## Staphylococcus aureus hisA – 1-(5-phosphoribosyl)-5-[(5-phosphoribosylamino)methylideneamino] imidazole-4-carboxamide isomerase

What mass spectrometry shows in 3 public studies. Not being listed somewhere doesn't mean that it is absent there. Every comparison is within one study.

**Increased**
- Staphylococcus aureus USA300 Lac (JE2) cells | 6 µM L15 (5 h) vs DMSO | 2.3x (n=4)
- Staphylococcus aureus JE2 (MRSA) cultures grown on agar | growth on bovine serum vs growth on BHI | 17x (n=5)
- Staphylococcus aureus JE2 (MRSA) cultures grown on agar | growth in milk vs growth on BHI | 7.3x (n=5)

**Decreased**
- Staphylococcus aureus USA300 JE2 strains grown in Mueller-Hinton broth | monensin-resistant mutant 2 vs susceptible parent strain | 1.3x (n=2)
- Staphylococcus aureus USA300 JE2 strains grown in Mueller-Hinton broth | monensin-resistant mutant 4 vs susceptible parent strain | 1.4x (n=2)
- Staphylococcus aureus JE2 (MRSA) cultures grown on agar | growth in milk vs growth on bovine serum | 2.2x (n=5)